**pcca (Propionyl-CoA carboxylase alpha chain, mitochondrial) in Xenopus tropicalis**

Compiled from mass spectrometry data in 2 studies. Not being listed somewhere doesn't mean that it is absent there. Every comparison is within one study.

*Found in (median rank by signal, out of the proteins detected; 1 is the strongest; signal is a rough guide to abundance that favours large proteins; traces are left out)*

embryo; no. 260 of 1900 (1 study)
toe tip; no. 1400 of 2300 (1 study)
toe tip with claw; no. 1500 of 2100 (1 study)